Polar metabolites in serum of E14.5 mouse embryos from saline-injected mothers

Serum was collected from mouse embryos at embryonic day 14.5, two days after their pregnant mothers received an intraperitoneal injection of saline. These embryos are the controls for a maternal immune activation model, in which the dsRNA mimic polyI:C is injected instead to trigger an antiviral inflammatory response. Polar metabolites were measured by hydrophilic interaction chromatography and Orbitrap mass spectrometry against a library of chemical standards.

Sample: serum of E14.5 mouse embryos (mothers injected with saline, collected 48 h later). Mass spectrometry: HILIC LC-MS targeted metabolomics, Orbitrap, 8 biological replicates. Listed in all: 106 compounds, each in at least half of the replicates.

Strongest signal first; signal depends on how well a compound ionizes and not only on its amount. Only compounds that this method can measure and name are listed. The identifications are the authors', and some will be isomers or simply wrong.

| rank | name | seen in |
| --- | --- | --- |
| 1 | Creatine | 8/8 |
| 2 | Betaine | 8/8 |
| 3 | Pantothenic acid | 8/8 |
| 4 | Carnitine | 8/8 |
| 5 | Arginine | 8/8 |
| 6 | Proline | 8/8 |
| 7 | Glutamine | 8/8 |
| 8 | Lactic acid | 8/8 |
| 9 | Choline | 7/8 |
| 10 | Methionine sulfoxide | 8/8 |
| 11 | Lysine | 8/8 |
| 12 | Citric acid | 8/8 |
| 13 | CAR 2:0 | 8/8 |
| 14 | Histidine | 8/8 |
| 15 | Hypoxanthine | 8/8 |
| 16 | Glycerophosphocholine | 8/8 |
| 17 | Valine | 8/8 |
| 18 | Threonine | 8/8 |
| 19 | Alanine | 8/8 |
| 20 | Leucine | 8/8 |
| 21 | Thymine | 8/8 |
| 22 | Phosphocholine | 8/8 |
| 23 | ADMA | 8/8 |
| 24 | Isoleucine | 8/8 |
| 25 | Tyrosine | 8/8 |
| 26 | Tryptophan | 8/8 |
| 27 | Citrulline | 8/8 |
| 28 | Methionine | 8/8 |
| 29 | Taurine | 8/8 |
| 30 | Nicotinamide | 8/8 |
| 31 | Cytosine | 8/8 |
| 32 | Cytidine | 8/8 |
| 33 | CAR 4:0 | 8/8 |
| 34 | Pyridoxal | 8/8 |
| 35 | Phenylalanine | 8/8 |
| 36 | Dimethylglycine | 8/8 |
| 37 | Pipecolic acid | 8/8 |
| 38 | S-Adenosylmethionine | 8/8 |
| 39 | Ornithine | 8/8 |
| 40 | Serine | 8/8 |
| 41 | Palmitic acid | 8/8 |
| 42 | Glutamic acid | 8/8 |
| 43 | CAR 3:0 | 8/8 |
| 44 | CAR 5:0 | 8/8 |
| 45 | Asparagine | 8/8 |
| 46 | Guanine | 8/8 |
| 47 | Inosine | 8/8 |
| 48 | Argininosuccinic acid | 8/8 |
| 49 | Succinic acid | 8/8 |
| 50 | Guanidoacetic acid | 8/8 |
| 51 | Orotic acid | 8/8 |
| 52 | Uracil | 8/8 |
| 53 | Pseudouridine | 8/8 |
| 54 | Homocitrulline | 8/8 |
| 55 | Uric acid | 8/8 |
| 56 | Biotin | 8/8 |
| 57 | Kynurenine | 8/8 |
| 58 | 3-Hydroxybutyric acid | 8/8 |
| 59 | Aspartic acid | 8/8 |
| 60 | Hydroxyproline or 5-Aminolevulinic acid | 8/8 |
| 61 | Cystine | 8/8 |
| 62 | AMP | 8/8 |
| 63 | 3-Hydroxyisobutyric acid | 8/8 |
| 64 | 2-Hydroxybutyric acid | 8/8 |
| 65 | Xanthine | 8/8 |
| 66 | Glucose | 5/8 |
| 67 | Phosphoethanolamine | 8/8 |
| 68 | Glutathione disulfide | 8/8 |
| 69 | N-alpha-Acetyllysine | 8/8 |
| 70 | Quinolinic acid | 8/8 |
| 71 | Uridine | 8/8 |
| 72 | UMP | 8/8 |
| 73 | Glycerol 3-phosphate | 8/8 |
| 74 | 3-Methyl-2-oxovaleric acid | 8/8 |
| 75 | N-Acetylaspartic acid | 8/8 |
| 76 | Guanosine | 8/8 |
| 77 | Phosphoenolpyruvic acid | 8/8 |
| 78 | 3-Phosphoglyceric acid | 5/8 |
| 79 | Kynurenic acid | 8/8 |
| 80 | Phosphocreatine | 8/8 |
| 81 | S-Adenosylhomocysteine | 8/8 |
| 82 | Carnosine | 8/8 |
| 83 | Fructose 6-phosphate or Glucose 1-phosphate | 8/8 |
| 84 | Anserine | 8/8 |
| 85 | N-Acetylphenylalanine | 8/8 |
| 86 | GMP | 4/8 |
| 87 | 2-Oxoisovaleric acid | 4/8 |
| 88 | Thymidine | 4/8 |
| 89 | Saccharopine | 8/8 |
| 90 | UDP-N-acetylglucosamine | 4/8 |
| 91 | Cysteic acid | 7/8 |
| 92 | Ribose 5-phosphate or Ribulose 5-phosphate or 3-Methyllysine | 4/8 |
| 93 | NAD+ | 4/8 |
| 94 | Allantoin | 7/8 |
| 95 | CMP | 4/8 |
| 96 | 5-Methyltetrahydrofolic acid | 4/8 |
| 97 | Ribose 1-phosphate | 4/8 |
| 98 | IMP | 4/8 |
| 99 | Hypotaurine | 4/8 |
| 100 | Sedoheptulose 7-phosphate | 4/8 |
| 101 | Cystathionine | 8/8 |
| 102 | 5-Hydroxyindoleacetic acid | 4/8 |
| 103 | Indole-3-acetic acid | 4/8 |
| 104 | 6-Phosphogluconic acid | 4/8 |
| 105 | Cholic acid | 4/8 |
| 106 | GDP | 4/8 |

Creatine, betaine, carnitine and several amino acids give the strongest signals, with pantothenic acid also ranking high in this fetal serum. Each compound ionizes with a different efficiency, so the order reflects detector signal and not concentration; glucose, which is abundant in blood but ionizes poorly, sits far down the list.